**5580194 Fimbrin/plastin in Aedes aegypti [A0A6I8T6J3]**

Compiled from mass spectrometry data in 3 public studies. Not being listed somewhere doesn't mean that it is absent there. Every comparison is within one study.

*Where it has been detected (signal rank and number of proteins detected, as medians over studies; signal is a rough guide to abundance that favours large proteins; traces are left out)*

  testis (Aedes aegypti with Wolbachia pipientis)  rank 77 of 2400 (1 study)
  Aag-2 cells  rank 250 of 1400 (1 study)
  Aag-2 cells (Aedes aegypti with Chikungunya virus)  rank 310 of 1300 (1 study)
  larva  rank 280 of 860 (1 study)

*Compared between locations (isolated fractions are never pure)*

  early embryo vs testis — Aedes aegypti — quantified only in testis (n=3)